## METTL17 – Ribosome assembly protein METTL17, mitochondrial, Homo sapiens [Q9H7H0]

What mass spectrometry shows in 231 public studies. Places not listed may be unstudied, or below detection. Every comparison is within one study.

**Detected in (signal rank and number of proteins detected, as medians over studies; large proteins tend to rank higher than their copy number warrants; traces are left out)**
- intestine: no. 1300 of 2600 (1 study)
- OV231 cells: no. 2500 of 7200 (1 study)
- MUTZ-3 cells: no. 2000 of 4200 (1 study)
- induced hepatocytes: no. 2400 of 5900 (1 study)
- DAOY cells: no. 2700 of 7000 (1 study)
- Huh7 xenograft tumor (Homo sapiens with Mus musculus): no. 2200 of 4400 (1 study)
- iPSC-derived cardiomyocytes: no. 3100 of 8600 (2 studies, 2900 to 3300)
- U2OS cells: no. 2800 of 6700 (7 studies, 1700 to 4800)
- Huh7 cells (Homo sapiens with MERS coronavirus): no. 2900 of 6900 (1 study)
- pancreatic cancer cells: no. 2700 of 5900 (2 studies, 2500 to 2900)
- BE(2)-C cells: no. 3100 of 7400 (1 study)
- A673 cells: no. 2900 of 6300 (1 study)
- HT-29 cells: no. 3400 of 8600 (2 studies, 610 to 6300)
- H460 cells: no. 3000 of 6500 (1 study)
- heart: no. 2500 of 4200 (1 study)
- LNCaP cells: no. 3100 of 6400 (2 studies, 2400 to 3800)
- HepG2 cells: no. 3400 of 7400 (12 studies, middle half 2400 to 3800)
- colorectal cancer organoids: no. 3100 of 6200 (1 study)
- N/TERT-1 keratinocytes: no. 3300 of 6900 (1 study)
- VL-17A cells: no. 3100 of 6100 (1 study)
- hESC-derived organoids: no. 3400 of 7200 (1 study)
- HepAD38 cells: no. 2700 of 4400 (1 study)
- KM12 cells: no. 3000 of 5500 (2 studies, 1600 to 4400)
- NALM-6 cells: no. 3800 of 8100 (1 study)
- THP-1 cells: no. 3100 of 5500 (2 studies, 1900 to 4400)
- PSN1 cells: no. 4000 of 8900 (1 study)
- B cells: no. 3000 of 4900 (2 studies, 1200 to 4700)
- hepatocytes: no. 3100 of 5200 (1 study)
- Merkel cell carcinoma xenograft tumor (Homo sapiens with Mus musculus): no. 4500 of 11000 (1 study)
- lung: no. 4100 of 8800 (1 study)
- PEO1 cells: no. 3400 of 6300 (1 study)
- OV81.2 cells: no. 3700 of 7200 (1 study)
- proximal tubular epithelial cells: no. 3500 of 6400 (1 study)
- bone marrow plasma cells: no. 3400 of 5900 (1 study)
- OVCAR-3 cells: no. 3800 of 7300 (1 study)
- AML cells: no. 3500 of 6300 (2 studies, 3000 to 4100)
- Huh7 cells (Homo sapiens with SARS coronavirus): no. 3600 of 6500 (1 study)
- pluripotent stem cells: no. 3300 of 5600 (1 study)
- mobilized peripheral blood CD34+ cells: no. 4100 of 8300 (1 study)
- KM12SM cells: no. 3700 of 6700 (1 study)
- SW620 cells: no. 3800 of 6800 (1 study)
- D283 Med cells: no. 4500 of 9600 (1 study)
- jejunal enteroids: no. 3800 of 6700 (1 study)
- A549 cells (Homo sapiens with Influenza A virus): no. 4400 of 8800 (2 studies, 4300 to 4400)
- Flp-In T-REx 293 cells: no. 4200 of 8300 (1 study)
- A2780 cells: no. 4000 of 7300 (1 study)
- trophectoderm-like cells: no. 4400 of 8600 (1 study)
- MCF7 and T47D cells: no. 4000 of 7400 (1 study)
- KM12L4a cells: no. 3500 of 5600 (1 study)
- embryoid bodies: no. 4600 of 9500 (1 study)
- myocardium: no. 3700 of 6000 (1 study)
- cultured breast cell line: no. 4000 of 6900 (1 study)
- KM12C cells: no. 3900 of 6800 (1 study)
- liver: no. 3600 of 5600 (2 studies, 3500 to 3600)
- jejunal enterocytes: no. 3800 of 6200 (1 study)
- HT-1080 cells: no. 4400 of 8200 (1 study)
- kidney: no. 3900 of 6400 (1 study)
- AMO-1 cells: no. 3600 of 5300 (1 study)
- SW480 cells: no. 4000 of 6700 (4 studies, 3200 to 5800)
- K562 cells: no. 4500 of 8100 (5 studies, 210 to 5100)
- 22Rv1 cells: no. 4100 of 6700 (3 studies, 4000 to 4200)
- colorectal tumor: no. 4500 of 8000 (2 studies, 2400 to 6600)
- adrenal gland: no. 4000 of 6300 (1 study)
- T-REx-293 cells: no. 4700 of 8900 (1 study)
- MEG-01 cells: no. 4300 of 7400 (1 study)
- MCF10A cells: no. 4200 of 7200 (3 studies, 3400 to 5100)
- cerebral organoids: no. 4400 of 7800 (1 study)
- ovarian tumor: no. 4700 of 8900 (1 study)
- Huh7 cells: no. 4300 of 7400 (5 studies, 2900 to 7300)
- HCT116 cells: no. 4400 of 7500 (8 studies, middle half 3900 to 5100)
- kidney tubulointerstitium: no. 4200 of 6800 (1 study)
- colon cancer cells: no. 4000 of 6100 (1 study)
- pancreatic neuroendocrine neoplasm: no. 4200 of 7000 (1 study)
- colon organoids: no. 4400 of 7500 (1 study)
- MDA-MB-231 cells: no. 5000 of 9300 (4 studies, 4400 to 5300)
- embryonic stem cells: no. 4600 of 8100 (4 studies, 3600 to 5100)
- A549 cells: no. 4600 of 8000 (7 studies, 3900 to 6100)
- Ramos cells: no. 4300 of 6800 (1 study)
- SW1463 cells: no. 4800 of 8600 (1 study)
- intestinal organoid monolayers (Homo sapiens with microbial community): no. 4200 of 6300 (1 study)
- DLD-1 cells: no. 5100 of 9300 (2 studies, 5000 to 5100)
- HEK293T cells: no. 4700 of 8000 (8 studies, middle half 4300 to 5100)
- prostate cancer cells: no. 4800 of 8400 (2 studies, 3100 to 6400)
- colon goblet cells: no. 4300 of 6800 (1 study)
- HEK293 cells: no. 4500 of 7200 (16 studies, middle half 4200 to 4800)
- Jurkat cells: no. 4600 of 7600 (6 studies, 3300 to 5300)
- T-ALL cells: no. 4600 of 7500 (1 study)
- NCI-H2030 cells: no. 4200 of 6200 (1 study)
- skin tumor: no. 4300 of 6500 (1 study)
- induced pluripotent stem cells: no. 4700 of 7800 (9 studies, middle half 3900 to 5000)
- fibroblasts: no. 4700 of 7600 (1 study)
- SH-SY5Y cells: no. 5200 of 9400 (5 studies, 4000 to 6000)
- LS180 cells: no. 5700 of 11000 (1 study)
- prostate cancer organoids: no. 4600 of 7100 (1 study)
- CD4+ T cells: no. 4900 of 7700 (2 studies, 4800 to 4900)
- leukemic stem/progenitor cells: no. 4900 of 7800 (1 study)
- Mast97 cells: no. 5200 of 8700 (1 study)
- HEK293 Flp-In cells: no. 5100 of 8400 (1 study)
- MIA PaCa-2 cells: no. 4700 of 7000 (1 study)
- MEL202 R625G-DEG cells: no. 5000 of 7900 (1 study)
- iPSC-derived neuronal cells: no. 5000 of 7600 (1 study)
- lymphoma cell lines: no. 5400 of 9100 (1 study)
- prefrontal cortex: no. 5300 of 8500 (1 study)
- BT-549 cells: no. 4900 of 7500 (1 study)
- SK-MEL-147 cells: no. 5100 of 8000 (1 study)
- MAST109 cells: no. 5400 of 8700 (1 study)
- iPSC-derived neural cells: no. 5300 of 8300 (1 study)
- retinal pigment epithelium: no. 4900 of 7100 (1 study)
- MM.1S cells: no. 5400 of 8300 (1 study)
- endothelial colony forming cells: no. 5400 of 8300 (1 study)
- melanoma: no. 5100 of 7300 (1 study)
- KCNR cells: no. 5600 of 8700 (1 study)
- HAP1 cells: no. 5700 of 9000 (2 studies, 5200 to 6100)
- BLM cells: no. 5300 of 7700 (1 study)
- induced neurons: no. 5200 of 7600 (3 studies, 4400 to 6600)
- Calu-3 cells (Homo sapiens with Severe acute respiratory syndrome coronavirus 2): no. 5200 of 7400 (1 study)
- foreskin fibroblasts: no. 5700 of 9000 (1 study)
- SK-MEL-2 cells: no. 5400 of 8000 (1 study)
- H441 cells: no. 5300 of 7600 (1 study)
- MCF7 cells: no. 5600 of 8300 (4 studies, 4300 to 6100)
- medulloblastoma: no. 5500 of 8200 (1 study)
- LP-1 cells: no. 5500 of 8100 (1 study)
- medulloblastoma tumor: no. 5600 of 8300 (1 study)
- lentoid bodies: no. 5800 of 8700 (1 study)
- iPSC-derived dopaminergic neurons: no. 6100 of 8800 (1 study)
- 1321N1 cells: no. 6900 of 11000 (1 study)
- SK-MEL-28 cells: no. 7200 of 11000 (1 study)
- MDA-MB-468 cells: no. 7400 of 11000 (1 study)

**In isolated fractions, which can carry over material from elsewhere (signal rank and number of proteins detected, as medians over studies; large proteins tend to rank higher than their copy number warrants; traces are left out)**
- HEK293 cells, polysome fractions 9-10: no. 760 of 2900 (1 study)

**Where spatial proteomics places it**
- mitochondrion: U2OS cells, Flp-In 293 cells, HEK293 cells, THP-1 cells, A549 cells

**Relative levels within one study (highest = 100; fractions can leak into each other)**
- LNCaP cells 100, Jurkat cells 51, U2OS cells 36, HepG2 cells 22, down to A549 cells 2

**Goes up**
- dBET6-resistant vs parental — human A1847 ovarian cancer cells — 1.7x (n=4)
- EBV infection (4 days) vs uninfected — primary B cells isolated from human peripheral blood and cultured — 2.8x (n=3)
- EBV infection (7 days) vs uninfected — primary B cells isolated from human peripheral blood and cultured — 3.4x (n=3)
- EBV infection (14 days) vs uninfected — primary B cells isolated from human peripheral blood and cultured — 3.1x (n=3)
- EBV infection (28 days) vs uninfected — primary B cells isolated from human peripheral blood and cultured — 3x (n=3)
- alpha variant SARS-CoV-2 (7 days) vs not infected — human Calu-3 lung adenocarcinoma cells — 1.4x (n=3)
- MFN2-FLAG re-expression vs MFN2 knockout — human HEK293 cells — 1.6x (n=5)
- hypoxia (1% O2, 1 week) vs normoxia (21% O2) — human HEK293 wild-type cells — 2x (n=3)
- chronic heat stress 39 °C for 1 day vs 37 °C, Hsp90α knockout — human HEK293T cells — 1.6x (n=3)
- venetoclax-azacitidine resistant subline vs parental — human HL-60 acute myeloid leukemia cells — 1.7x (n=4)
- narciclasine (24 h) vs DMSO — human HMC3 microglial cells — 1.6x (n=3)
- iPSC 201B7 vs parental dermal fibroblasts — human induced pluripotent stem cells 201B7 vs human dermal fibroblasts HDF1388 in culture — quantified only in iPSC (n=3)
- day 17 of differentiation vs day 0 iPSCs — human Ff-I01 iPSCs differentiated into hepatocyte-like cells in 2D culture — 1.5x (n=2)
- chronic BRAF-inhibitor resistant vs parental, both DMSO-treated — human K029A melanoma cells — 1.5x (n=3)
- 5 uM brequinar (24 h) vs DMSO — human PaTu-8988T pancreatic cancer cells — 1.4x (n=3)
- hypoxia (1% O2, 24 h) vs normoxia (20% O2, 24 h) — primary proximal tubular epithelial cells cultured from human kidney — 1.4x (n=3)
- rosiglitazone vs DMSO (8 days) — in vitro differentiated human SGBS adipocytes — 1.7x (n=3)
- 10 µM TCBPS vs DMSO (8 days) — in vitro differentiated human SGBS adipocytes — 1.5x (n=4)
- retinoic acid in 10% FBS for 6 days vs undifferentiated — human SH-SY5Y neuroblastoma cells — 1.7x (n=3)
- retinoic acid then retinoic acid plus TPA in 10% FBS for 6 days vs undifferentiated — human SH-SY5Y neuroblastoma cells — 1.8x (n=3)
- hypoxia vs normoxia, both at pH 7.4 — human SW1222 colorectal cancer cells — 1.8x (n=3)
- hypoxia vs normoxia, both at pH 6.4 — human SW1222 colorectal cancer cells — 2.3x (n=3)

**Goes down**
- TNFa-mix vs untreated — human Caco-2 cells — 2x (n=6)
- IMT1 (96 h) vs untreated — cultured human cancer cells — 2.2x (n=5)
- omipalisib vs DMSO — CT5-3hTERT cancer-associated fibroblast spheroids — 1.8x (n=3)
- covalent PIN1 inhibitor CL41 vs DMSO — cultured human cells — 1.7x (n=2)
- covalent PIN1 inhibitor CL71 vs DMSO — cultured human cells — 1.4x (n=2)
- cysteine vs untreated — human cultured cells — quantified only in untreated (n=3)
- 14 days of differentiation (PBS) vs undifferentiated — human neural stem cells differentiated in culture for 14 days vs human neural stem cells in culture — 1.9x (n=3)
- CB039 (24 h) vs DMSO — human HCT-116 colon cancer cells — 1.5x (n=4)
- auxin-induced UPF1 depletion (24 h) vs DMSO — human HCT116 cells with auxin-inducible degron-tagged UPF1 — 1.7x (n=4)
- GTPBP8 knockout vs wild type — mitochondria isolated from human HEK293 cells — 6.7x (n=3)
- MFN2 knockout vs wild type — human HEK293 cells — 1.6x (n=5)
- SDHA knockout vs control — human HEK293 cells — 1.7x (n=3)
- doxycycline-induced SPG7 E409Q vs uninduced (DMSO) — human HEK cells with inducible His-tagged SPG7 — 2.2x (n=5)
- ATPAF1, ATPAF2 and FMC1 triple knockout vs wild type — mitoplasts from human HEK293 cells — 1.5x (n=2)
- chronic heat stress 39 °C for 4 days vs 37 °C, Hsp90α knockout — human HEK293T cells — 1.8x (n=3)
- chronic heat stress 39 °C for 4 days vs 37 °C, Hsp90β knockout — human HEK293T cells — 1.7x (n=3)
- DMAC1 knockout vs wild type — human HEK293T cells — quantified only in wild type (n=3)
- Inflachromene (5 days) vs untreated — proliferative early-passage human IMR90 lung fibroblasts — 2.3x (n=3)
- serum starvation (0.01% FBS, 1 day) vs complete medium — proliferative early-passage human IMR90 lung fibroblasts — 1.9x (n=3)
- induced hepatocytes vs iPSCs, both control — induced hepatocytes differentiated from human iPSCs in culture vs human induced pluripotent stem cells — 1.7x (n=5)
- day 6 vs day 0 of neuronal differentiation — H9 human embryonic stem cells differentiating into induced neurons by NGN2 induction — 1.6x (n=2)
- day 8 vs day 0 of neuronal differentiation — H9 human embryonic stem cells differentiating into induced neurons by NGN2 induction — 2.1x (n=2)
- day 10 vs day 0 of neuronal differentiation — H9 human embryonic stem cells differentiating into induced neurons by NGN2 induction — 2.3x (n=2)
- day 12 vs day 0 of neuronal differentiation — H9 human embryonic stem cells differentiating into induced neurons by NGN2 induction — 2.4x (n=2)
- day 7 of neuronal induction vs undifferentiated iPSCs — human iPSC-derived cells carrying doxycycline-inducible NGN2, cultured feeder-free — 2.2x (n=3)
- day 14 of neuronal induction vs undifferentiated iPSCs — human iPSC-derived cells carrying doxycycline-inducible NGN2, cultured feeder-free — 1.8x (n=3)
- passage 0 vs day 17 of differentiation — human induced pluripotent stem cells differentiated into keratinocytes in culture — 1.7x (n=5)
- day 14 of neuronal differentiation vs undifferentiated iPSCs — human KOLF2.1J iPSCs differentiated into neurons in culture — 2.6x (n=5)
- apical-out suspension culture vs Matrigel culture, both in differentiation medium for 6 days — human jejunal enteroids derived from adult stem cells — 4.2x (n=4)
- long-term estrogen-deprived (LTED) vs parental, both serum-starved and unstimulated — human MCF7 breast cancer cells — 1.8x (n=3)
- long-term estrogen deprivation vs parental regular medium — human MCF7 breast cancer cells — 1.6x (n=3)
- 100 nM crenolanib vs DMSO control — human MOLM-14 acute myeloid leukemia cells — 1.8x (n=3)
- RMC-7977 (168 h) vs DMSO — human PANC-1 pancreatic cancer cells — 1.7x (n=3)
- sotorasib (5 days) vs DMSO — human pancreatic ductal adenocarcinoma cells — 1.6x (n=3)
- PC3 prostate cancer cells vs benign RWPE-1 cells, both in MEM — human PC3 prostate cancer cells vs human RWPE-1 benign prostate epithelial cells — 2.1x (n=3)
- day 3 vs day 0 of neuronal induction, 2D culture — human ReNcell neural stem cells differentiated into neurons — 2.9x (n=2)
- day 8 vs day 0 of neuronal induction, 2D culture — human ReNcell neural stem cells differentiated into neurons — 4.5x (n=2)
- day 18 vs day 0 of neuronal induction, 2D culture — human ReNcell neural stem cells differentiated into neurons — 3.4x (n=2)
- day 3 vs day 0 of neuronal induction, 3D culture — human ReNcell neural stem cells differentiated into neurons — 1.8x (n=2); this study has 2 more such comparisons
- 10 µM TBBPA vs DMSO (8 days) — in vitro differentiated human SGBS adipocytes — 3.2x (n=4)
- 10 µM TCBPA vs DMSO (8 days) — in vitro differentiated human SGBS adipocytes — 2.3x (n=4)
- VZV infection (22 h) vs uninfected — human SK-N-BE2 neuroblastoma cells — 1.6x (n=4)
- CPSF6 knockdown vs non-silencing control, both at 39 °C — human U-2 OS osteosarcoma cells — 1.5x (n=4)

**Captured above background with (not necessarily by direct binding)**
- PHB2-BirA*-Flag pull-down vs BirA*-Flag alone — streptavidin pull-downs from human cultured cells expressing BirA*-Flag fusions — 4.8x (n=3)
- PSMB4-tagged pull-down vs untagged wild-type control, not crosslinked — streptavidin pull-downs from human HCT116 cells — 6.9x (n=3)
- MTS-APEX2 labelling pull-down vs negative control — streptavidin pull-downs of biotin-labelled proteins from human HEK293 cells expressing mitochondrial matrix-targeted APEX2 — quantified only in MTS-APEX2 (n=3)
- AMP-Rlig1 pull-down vs bead control, unstressed cells — pull-downs with recombinant AMP-Rlig1 from lysates of human HEK293 Rlig1-knockout cells vs pull-downs with beads alone from lysates of human HEK293 Rlig1-knockout cells — quantified only in AMP-Rlig1 (n=3)
- K57A-Rlig1 pull-down vs bead control, unstressed cells — pull-downs with recombinant K57A-Rlig1 from lysates of human HEK293 Rlig1-knockout cells vs pull-downs with beads alone from lysates of human HEK293 Rlig1-knockout cells — quantified only in K57A-Rlig1 (n=3)
- K57A-Rlig1 pull-down vs bead control, menadione-treated cells — pull-downs with recombinant K57A-Rlig1 from lysates of human HEK293 Rlig1-knockout cells vs pull-downs with beads alone from lysates of human HEK293 Rlig1-knockout cells — quantified only in K57A-Rlig1 (n=3)
- H1.2 pull-down vs empty beads — Strep-Tactin pull-downs from human HEK293T cell lysate — 26x (n=3)
- H1.2 pull-down vs beads only — Strep-tag pull-downs from human HEK293T cell lysate with recombinant H1.2 bait vs Strep-tag pull-downs from human HEK293T cell lysate with no bait protein — quantified only in H1.2 wild-type (n=3)
- CEP70 CC1-2 fragment pull-down vs RAF1 control pull-down — anti-FLAG pull-downs from human HEK293T cells transfected with N-terminal Strep-Flag-tagged constructs — 3.8x (n=6)
- Flag-YTHDC1 pull-down vs empty vector pull-down — anti-FLAG pull-downs from human HEK293T cells — 3.7x (n=3)
- double-stranded DNA oligomer 033 pull-down vs beads only — lysates of interferon-treated, differentiated HBV-replicating HepG2H1.3 cells, pulled down with streptavidin beads — 4.2x (n=4)

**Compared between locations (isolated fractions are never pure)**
- nucleus vs cytosol, resting cells — Homo sapiens CD4+ T cells — 2.8x higher (n=3)